**Blood plasma proteome of adults with celiac disease in a gluten challenge trial of a transglutaminase 2 inhibitor (1 to 222 of 444)**

EDTA plasma was taken from adults with celiac disease who had kept to a gluten-free diet. Samples were collected at baseline and again after six weeks of daily gluten intake, given together with either placebo or ZED1227. ZED1227 is an oral inhibitor of transglutaminase 2, the enzyme that deamidates gluten peptides and is the disease's autoantigen. Plasma was digested without depleting abundant proteins and measured by data-independent acquisition, and this page pools all time points and both treatment arms.

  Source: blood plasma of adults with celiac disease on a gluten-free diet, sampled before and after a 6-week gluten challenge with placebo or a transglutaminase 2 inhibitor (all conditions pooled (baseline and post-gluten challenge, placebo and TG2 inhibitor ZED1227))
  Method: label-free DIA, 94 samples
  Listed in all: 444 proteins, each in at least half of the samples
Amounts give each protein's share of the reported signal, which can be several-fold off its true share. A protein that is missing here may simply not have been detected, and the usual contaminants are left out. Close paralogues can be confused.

| gene | protein id | protein name | amount (ppm) |
| --- | --- | --- | --- |
| ALB | P02768 | Albumin | 260000 |
| P0DOX5 | P0DOX5 | Immunoglobulin gamma-1 heavy chain | 89000 |
| APOA1 | P02647 | Apolipoprotein A-I | 66000 |
| TF | P02787 | Serotransferrin | 45000 |
| SERPINA1 | P01009 | Alpha-1-antitrypsin | 43000 |
| IGHG2 | P01859 | Immunoglobulin heavy constant gamma 2 | 35000 |
| HP | P00738 | Haptoglobin | 22000 |
| FGG | P02679 | Fibrinogen gamma chain | 22000 |
| FGB | P02675 | Fibrinogen beta chain | 22000 |
| A2M | P01023 | Alpha-2-macroglobulin | 21000 |
| IGHA1 | P01876 | Immunoglobulin heavy constant alpha 1 | 21000 |
| HPX | P02790 | Hemopexin | 21000 |
| IGKC | P01834 | Immunoglobulin kappa constant | 20000 |
| C3 | P01024 | Complement C3 | 19000 |
| P0DOX8 | P0DOX8 | Immunoglobulin lambda-1 light chain | 19000 |
| ORM1 | P02763 | Alpha-1-acid glycoprotein 1 | 19000 |
| P0DOX7 | P0DOX7 | Immunoglobulin kappa light chain | 17000 |
| FGA | P02671 | Fibrinogen alpha chain | 15000 |
| P0DOX2 | P0DOX2 | Immunoglobulin alpha-2 heavy chain | 11000 |
| P0DOX6 | P0DOX6 | Immunoglobulin mu heavy chain | 9700 |
| KNG1 | P01042 | Kininogen-1 | 7300 |
| APOA2 | P02652 | Apolipoprotein A-II | 6200 |
| AHSG | P02765 | Alpha-2-HS-glycoprotein | 5600 |
| SERPINA3 | P01011 | Alpha-1-antichymotrypsin | 5500 |
| APOH | P02749 | Beta-2-glycoprotein 1 | 5400 |
| SERPING1 | P05155 | Plasma protease C1 inhibitor | 5300 |
| GC | P02774 | Vitamin D-binding protein | 5100 |
| CP | P00450 | Ceruloplasmin | 5100 |
| IGHM | P01871 | Immunoglobulin heavy constant mu | 4900 |
| APOC3 | P02656 | Apolipoprotein C-III | 4400 |
| SERPINC1 | P01008 | Antithrombin-III | 4200 |
| ITIH2 | P19823 | Inter-alpha-trypsin inhibitor heavy chain H2 | 4200 |
| VTN | P04004 | Vitronectin | 3600 |
| ORM2 | P19652 | Alpha-1-acid glycoprotein 2 | 3600 |
| IGHG3 | P01860 | Immunoglobulin heavy constant gamma 3 | 3500 |
| A1BG | P04217 | Alpha-1B-glycoprotein | 3300 |
| CLU | P10909 | Clusterin | 3200 |
| ITIH4 | Q14624 | Inter-alpha-trypsin inhibitor heavy chain H4 | 3200 |
| APOA4 | P06727 | Apolipoprotein A-IV | 3000 |
| TTR | P02766 | Transthyretin | 2900 |
| IGLC7 | A0M8Q6 | Immunoglobulin lambda constant 7 | 2800 |
| APOB | P04114 | Apolipoprotein B-100 | 2800 |
| HBB | P68871 | Hemoglobin subunit beta | 2800 |
| IGHG4 | P01861 | Immunoglobulin heavy constant gamma 4 | 2700 |
| F11 | P03951 | Coagulation factor XI | 2500 |
| IGKV3-20 | P01619 | Immunoglobulin kappa variable 3-20 | 2500 |
| LPA | P08519 | Apolipoprotein(a) | 2400 |
| C4A | P0C0L4 | Complement C4-A | 2300 |
| IGKV4-1 | P06312 | Immunoglobulin kappa variable 4-1 | 2300 |
| PLG | P00747 | Plasminogen | 2200 |
| IGHV3-30/IGHV3-30-5 | P01768 | Immunoglobulin heavy variable 3-30 | 2100 |
| SERPIND1 | P05546 | Heparin cofactor 2 | 2100 |
| IGHV1-2 | P23083 | Immunoglobulin heavy variable 1-2 | 2100 |
| IGHV3-20 | A0A0C4DH32 | Immunoglobulin heavy variable 3-20 | 2100 |
| CFB | P00751 | Complement factor B | 2100 |
| F2 | P00734 | Prothrombin | 1900 |
| AMBP | P02760 | Protein AMBP | 1900 |
| C4BPA | P04003 | C4b-binding protein alpha chain | 1900 |
| IGKV3D-11/IGKV3-11 | A0A0A0MRZ8 | Immunoglobulin kappa variable 3D-11 | 1800 |
| IGHV3-7 | P01780 | Immunoglobulin heavy variable 3-7 | 1800 |
| CFH | P08603 | Complement factor H | 1700 |
| C1QC | P02747 | Complement C1q subcomponent subunit C | 1600 |
| PON1 | P27169 | Serum paraoxonase/arylesterase 1 | 1600 |
| AGT | P01019 | Angiotensinogen | 1600 |
| HBA1 | P69905 | Hemoglobin subunit alpha | 1500 |
| CD5L | O43866 | CD5 antigen-like | 1500 |
| GSN | P06396 | Gelsolin | 1400 |
| ITIH1 | P19827 | Inter-alpha-trypsin inhibitor heavy chain H1 | 1400 |
| HRG | P04196 | Histidine-rich glycoprotein | 1400 |
| IGKV2D-29 | A0A075B6S2 | Immunoglobulin kappa variable 2D-29 | 1300 |
| JCHAIN | P01591 | Immunoglobulin J chain | 1300 |
| APOD | P05090 | Apolipoprotein D | 1300 |
| IGKV3D-20 | A0A0C4DH25 | Immunoglobulin kappa variable 3D-20 | 1300 |
| APOC2 | P02655 | Apolipoprotein C-II | 1300 |
| FN1 | P02751 | Fibronectin | 1100 |
| APOE | P02649 | Apolipoprotein E | 1100 |
| C7 | P10643 | Complement component C7 | 1100 |
| IGLL1 | P15814 | Immunoglobulin lambda-like polypeptide 1 | 1000 |
| AFM | P43652 | Afamin | 990 |
| APOC1 | P02654 | Apolipoprotein C-I | 930 |
| IGHV3-73 | A0A0B4J1V6 | Immunoglobulin heavy variable 3-73 | 930 |
| IGKV3-15 | P01624 | Immunoglobulin kappa variable 3-15 | 900 |
| IGHV3-49 | A0A0A0MS15 | Immunoglobulin heavy variable 3-49 | 870 |
| LRG1 | P02750 | Leucine-rich alpha-2-glycoprotein | 820 |
| APOM | O95445 | Apolipoprotein M | 810 |
| IGHV3-74 | A0A0B4J1X5 | Immunoglobulin heavy variable 3-74 | 750 |
| PROS1 | P07225 | Vitamin K-dependent protein S | 750 |
| C9 | P02748 | Complement component C9 | 730 |
| LUM | P51884 | Lumican | 690 |
| RBP4 | P02753 | Retinol-binding protein 4 | 650 |
| IGHV4-34 | P06331 | Immunoglobulin heavy variable 4-34 | 610 |
| SERPINF2 | P08697 | Alpha-2-antiplasmin | 590 |
| C5 | P01031 | Complement C5 | 540 |
| C1S | P09871 | Complement C1s subcomponent | 540 |
| IGLV3-9 | A0A075B6K5 | Immunoglobulin lambda variable 3-9 | 530 |
| SERPINA4 | P29622 | Kallistatin | 530 |
| CFHR1 | Q03591 | Complement factor H-related protein 1 | 510 |
| CFI | P05156 | Complement factor I | 500 |
| KLKB1 | P03952 | Plasma kallikrein | 500 |
| SERPINA7 | P05543 | Thyroxine-binding globulin | 480 |
| SAA4 | P35542 | Serum amyloid A-4 protein | 460 |
| CPN2 | P22792 | Carboxypeptidase N subunit 2 | 450 |
| IGKV1D-8 | A0A087WSZ0 | Immunoglobulin kappa variable 1D-8 | 450 |
| C1QB | P02746 | Complement C1q subcomponent subunit B | 450 |
| IGHV3-64D | A0A0J9YX35 | Immunoglobulin heavy variable 3-64D | 440 |
| F12 | P00748 | Coagulation factor XII | 440 |
| IGLV1-47 | P01700 | Immunoglobulin lambda variable 1-47 | 420 |
| SERPINF1 | P36955 | Pigment epithelium-derived factor | 420 |
| SERPINA6 | P08185 | Corticosteroid-binding globulin | 410 |
| C4BPB | P20851 | C4b-binding protein beta chain | 400 |
| C6 | P13671 | Complement component C6 | 400 |
| P0DOX4 | P0DOX4 | Immunoglobulin epsilon heavy chain | 390 |
| IGHV3-35 | A0A0C4DH35 | Probable non-functional immunoglobulin heavy variable 3-35 | 390 |
| IGHV1-69 | P01742 | Immunoglobulin heavy variable 1-69 | 390 |
| IGHV6-1 | A0A0B4J1U7 | Immunoglobulin heavy variable 6-1 | 380 |
| C1QA | P02745 | Complement C1q subcomponent subunit A | 380 |
| PGLYRP2 | Q96PD5 | N-acetylmuramoyl-L-alanine amidase | 380 |
| IGKV1-39/IGKV1D-39 | P01597 | Immunoglobulin kappa variable 1-39 | 370 |
| APOL1 | O14791 | Apolipoprotein L1 | 370 |
| C8G | P07360 | Complement component C8 gamma chain | 350 |
| C1R | P00736 | Complement C1r subcomponent | 350 |
| IGLV3-25 | P01717 | Immunoglobulin lambda variable 3-25 | 340 |
| C4B | P0C0L5 | Complement C4-B | 340 |
| CLEC3B | P05452 | Tetranectin | 330 |
| C8A | P07357 | Complement component C8 alpha chain | 330 |
| IGKV1-5 | P01602 | Immunoglobulin kappa variable 1-5 | 320 |
| IGHV3-9/IGHV3-43D | P01782 | Immunoglobulin heavy variable 3-9 | 320 |
| APCS | P02743 | Serum amyloid P-component | 290 |
| IGKV1D-33/IGKV1-33 | P01593 | Immunoglobulin kappa variable 1D-33 | 280 |
| FCN3 | O75636 | Ficolin-3 | 260 |
| PZP | P20742 | Pregnancy zone protein | 260 |
| HABP2 | Q14520 | Factor VII-activating protease | 260 |
| HPR | P00739 | Haptoglobin-related protein | 260 |
| IGKV1-12/IGKV1D-12 | A0A0C4DH73 | Immunoglobulin kappa variable 1-12 | 250 |
| IGKV2D-24/IGKV2-24 | A0A075B6R9 | Probable non-functional immunoglobulin kappa variable 2D-24 | 250 |
| IGFALS | P35858 | Insulin-like growth factor-binding protein complex acid labile subunit | 250 |
| C8B | P07358 | Complement component C8 beta chain | 240 |
| GPLD1 | P80108 | Phosphatidylinositol-glycan-specific phospholipase D | 220 |
| F10 | P00742 | Coagulation factor X | 210 |
| AZGP1 | P25311 | Zinc-alpha-2-glycoprotein | 210 |
| IGHV5-10-1 | A0A0J9YXX1 | Immunoglobulin heavy variable 5-10-1 | 210 |
| IGHV5-51 | A0A0C4DH38 | Immunoglobulin heavy variable 5-51 | 200 |
| APOF | Q13790 | Apolipoprotein F | 200 |
| PPBP | P02775 | Platelet basic protein | 190 |
| BCHE | P06276 | Cholinesterase | 190 |
| ITIH3 | Q06033 | Inter-alpha-trypsin inhibitor heavy chain H3 | 190 |
| F13B | P05160 | Coagulation factor XIII B chain | 180 |
| GPX3 | P22352 | Glutathione peroxidase 3 | 180 |
| LBP | P18428 | Lipopolysaccharide-binding protein | 170 |
| CPN1 | P15169 | Carboxypeptidase N catalytic chain | 170 |
| IGLV2-14 | P01704 | Immunoglobulin lambda variable 2-14 | 170 |
| FETUB | Q9UGM5 | Fetuin-B | 160 |
| CFHR2 | P36980 | Complement factor H-related protein 2 | 160 |
| IGFBP3 | P17936 | Insulin-like growth factor-binding protein 3 | 160 |
| IGLV8-61 | A0A075B6I0 | Immunoglobulin lambda variable 8-61 | 160 |
| IGLV1-51 | P01701 | Immunoglobulin lambda variable 1-51 | 150 |
| IGLV3-21 | P80748 | Immunoglobulin lambda variable 3-21 | 150 |
| F9 | P00740 | Coagulation factor IX | 140 |
| ATRN | O75882 | Attractin | 140 |
| PLTP | P55058 | Phospholipid transfer protein | 140 |
| IGLV5-45 | A0A087WSX0 | Immunoglobulin lambda variable 5-45 | 140 |
| C2 | P06681 | Complement C2 | 140 |
| IGLV7-43 | P04211 | Immunoglobulin lambda variable 7-43 | 130 |
| F13A1 | P00488 | Coagulation factor XIII A chain | 130 |
| IGKV1-8 | A0A0C4DH67 | Immunoglobulin kappa variable 1-8 | 130 |
| FBLN1 | P23142 | Fibulin-1 | 130 |
| ACTB | P60709 | Actin, cytoplasmic 1 | 130 |
| SERPINA5 | P05154 | Plasma serine protease inhibitor | 120 |
| IGHV3-38 | A0A0C4DH36 | Probable non-functional immunoglobulin heavy variable 3-38 | 120 |
| IGHV3-15 | A0A0B4J1V0 | Immunoglobulin heavy variable 3-15 | 120 |
| CPB2 | Q96IY4 | Carboxypeptidase B2 | 120 |
| IGHV4-30-2 | A0A087WSY4 | Immunoglobulin heavy variable 4-30-2 | 120 |
| IGLV1-40 | P01703 | Immunoglobulin lambda variable 1-40 | 120 |
| IGLV3-19 | P01714 | Immunoglobulin lambda variable 3-19 | 110 |
| ECM1 | Q16610 | Extracellular matrix protein 1 | 110 |
| IGF2 | P01344 | Insulin-like growth factor 2 | 100 |
| PROCR | Q9UNN8 | Endothelial protein C receptor | 100 |
| SELL | P14151 | L-selectin | 100 |
| HGFAC | Q04756 | Hepatocyte growth factor activator serine protease | 97 |
| C1RL | Q9NZP8 | Complement C1r subcomponent-like protein | 96 |
| IGKV1-17 | P01599 | Immunoglobulin kappa variable 1-17 | 93 |
| MASP1 | P48740 | Mannan-binding lectin serine protease 1 | 90 |
| F5 | P12259 | Coagulation factor V | 89 |
| IGLV2-18 | A0A075B6J9 | Immunoglobulin lambda variable 2-18 | 88 |
| SELENOP | P49908 | Selenoprotein P | 83 |
| IGLV3-16 | A0A075B6K0 | Immunoglobulin lambda variable 3-16 | 82 |
| TGFBI | Q15582 | Transforming growth factor-beta-induced protein ig-h3 | 82 |
| BTD | P43251 | Biotinidase | 81 |
| IGHD | P01880 | Immunoglobulin heavy constant delta | 80 |
| MST1 | P26927 | Hepatocyte growth factor-like protein | 79 |
| IGHV3-64 | A0A075B6Q5 | Immunoglobulin heavy variable 3-64 | 79 |
| IGHV2-26 | A0A0B4J1V2 | Immunoglobulin heavy variable 2-26 | 78 |
| IGHV1-18 | A0A0C4DH31 | Immunoglobulin heavy variable 1-18 | 78 |
| PROZ | P22891 | Vitamin K-dependent protein Z | 75 |
| IGKV2-30 | P06310 | Immunoglobulin kappa variable 2-30 | 74 |
| IGLV2-11 | P01706 | Immunoglobulin lambda variable 2-11 | 71 |
| IGLC2/IGLC3 | P0DOY2 | Immunoglobulin lambda constant 2 | 71 |
| IGHV3-72 | A0A0B4J1Y9 | Immunoglobulin heavy variable 3-72 | 70 |
| SERPINA10 | Q9UK55 | Protein Z-dependent protease inhibitor | 68 |
| IGLV3-10 | A0A075B6K4 | Immunoglobulin lambda variable 3-10 | 67 |
| CFD | P00746 | Complement factor D | 67 |
| PRDX1 | Q06830 | Peroxiredoxin-1 | 66 |
| LCAT | P04180 | Phosphatidylcholine-sterol acyltransferase | 66 |
| IGHV3-13 | P01766 | Immunoglobulin heavy variable 3-13 | 65 |
| P0DOX3 | P0DOX3 | Immunoglobulin delta heavy chain | 64 |
| FCN2 | Q15485 | Ficolin-2 | 62 |
| APOC4 | P55056 | Apolipoprotein C-IV | 60 |
| GP1BA | P07359 | Platelet glycoprotein Ib alpha chain | 60 |
| CFP | P27918 | Properdin | 59 |
| HBD | P02042 | Hemoglobin subunit delta | 57 |
| CFHR4 | Q92496 | Complement factor H-related protein 4 | 56 |
| EFEMP1 | Q12805 | EGF-containing fibulin-like extracellular matrix protein 1 | 56 |
| FLNA | P21333 | Filamin-A | 56 |
| IGLV1-36 | A0A0B4J1U3 | Immunoglobulin lambda variable 1-36 | 55 |
| IGHV1-46 | P01743 | Immunoglobulin heavy variable 1-46 | 53 |
| PF4 | P02776 | Platelet factor 4 | 53 |
| IGHV2-5 | P01817 | Immunoglobulin heavy variable 2-5 | 51 |
| IGKV1D-13/IGKV1-13 | A0A0B4J2D9 | Immunoglobulin kappa variable 1D-13 | 50 |
| IGKV1-16 | P04430 | Immunoglobulin kappa variable 1-16 | 50 |
| SAA1 | P0DJI8 | Serum amyloid A-1 protein | 50 |
| IGLV6-57 | P01721 | Immunoglobulin lambda variable 6-57 | 50 |
| SHBG | P04278 | Sex hormone-binding globulin | 49 |

The ranking looks like a typical undepleted plasma profile: albumin, IgG, apolipoprotein A-I, transferrin, alpha-1-antitrypsin and haptoglobin lead the list. The three fibrinogen chains are abundant, as expected for anticoagulated plasma rather than serum. Because no depletion was used, coverage is limited to high- and moderate-abundance proteins, and haemoglobin beta points to some red-cell lysis in the samples. Values are each protein's share of the total measured protein intensity, not absolute concentrations. The 94 samples come from 47 individuals, each sampled twice (baseline and post-challenge).